14-3-3-like protein G-BOX factor 14 lambda (GRF6), Arabidopsis thaliana

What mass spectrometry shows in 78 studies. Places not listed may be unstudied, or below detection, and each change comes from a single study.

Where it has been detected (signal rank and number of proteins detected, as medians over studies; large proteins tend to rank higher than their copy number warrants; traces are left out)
* cell suspension culture | #100 of 4800 (1 study)
* seedling (Arabidopsis thaliana with Actinacidiphila cocklensis) | #120 of 2400 (1 study)
* seedling (Arabidopsis thaliana with Actinacidiphila bryophytorum) | #120 of 2400 (1 study)
* shoot | #180 of 4400 (5 studies, 89 to 2900)
* root | #210 of 4800 (7 studies, 44 to 1700)
* cultured cells | #240 of 3500 (3 studies, 140 to 890)
* whole plant | #280 of 4600 (5 studies, 120 to 380)
* seedling | #350 of 3800 (20 studies, middle half 290 to 510)
* leaf epidermis (Arabidopsis thaliana with Fusarium graminearum) | #370 of 3600 (1 study)
* dry seed | #330 of 2800 (1 study)
* leaf epidermis | #430 of 3700 (1 study)
* rosette | #360 of 2500 (5 studies, 220 to 610)
* leaf | #420 of 2500 (15 studies, middle half 310 to 600)
* seed | #580 of 4400 (2 studies, 270 to 890)
* embryo | #530 of 1900 (1 study)
* mature pollen | #2500 of 3700 (1 study)

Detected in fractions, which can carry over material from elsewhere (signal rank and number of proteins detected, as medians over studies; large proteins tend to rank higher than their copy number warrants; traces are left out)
* hypocotyl, cytosol | #76 of 2900 (1 study)
* cell suspension culture, soluble fraction | #110 of 6000 (1 study)
* leaf, membranes | #180 of 2600 (1 study)
* hypocotyl, membranes | #110 of 910 (1 study)
* leaf, ammonium sulfate fraction | #190 of 1300 (1 study)
* chloroplasts | #340 of 3700 (1 study)
* leaf, Golgi apparatus | #160 of 730 (1 study)
* leaf nuclei, nuclear extract | #280 of 1600 (1 study)
* leaf, apoplastic fluid | #290 of 1300 (1 study)
* root, plasma membrane | #590 of 4800 (1 study)
* leaf, cell wall | #540 of 2300 (1 study)
* inflorescence, nuclei-enriched extract | #660 of 3200 (1 study)
* shoot, thylakoids | #770 of 2600 (1 study)
* cultured cells, clathrin-coated vesicles | #930 of 3400 (1 study)

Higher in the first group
* seeds of Arabidopsis thaliana accession Cvi-0 vs seeds of Arabidopsis thaliana accession Col-0; Cvi-0 vs Col-0, imbibed seeds, polysomal fraction: 2.9-fold (n=3)
* Arabidopsis thaliana plants; nitrogen starvation vs control with nitrogen, in atg5 knockout: 1.8-fold (n=4)
* Arabidopsis thaliana plants; nitrogen starvation vs control with nitrogen, in atg7 knockout: 1.6-fold (n=4)

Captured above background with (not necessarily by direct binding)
* GFP-trap pull-downs from rosette leaves of Arabidopsis thaliana 6 h after Pf0-1 avrRps4 infiltration; SAG101-YFP pull-down vs YFP alone: 2.2-fold (n=4)
* anti-GFP pull-downs from Arabidopsis thaliana seedlings; GFP-FREE1 pull-down vs GFP alone: quantified only in GFP-FREE1 (n=3)
* formaldehyde-crosslinked seedlings of Arabidopsis thaliana, snRNA pull-downs with biotinylated antisense oligonucleotides; U1 snRNA pull-down vs lacZ control oligonucleotide: 3.1-fold (n=3)
* anti-HA pull-downs of nuclear extracts from Arabidopsis thaliana seedlings; 3HA-mCherry-FD pull-down vs control pull-down: 50-fold (n=3)

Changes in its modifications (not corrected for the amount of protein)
* K108 ubiquitination (K-ε-GG) (P48349): 10-day-old Arabidopsis thaliana seedlings; dexamethasone (10 µM, 6 h, VND7 induction) vs mock, in VND7-VP16-GR line: 2.1-fold lower (n=4)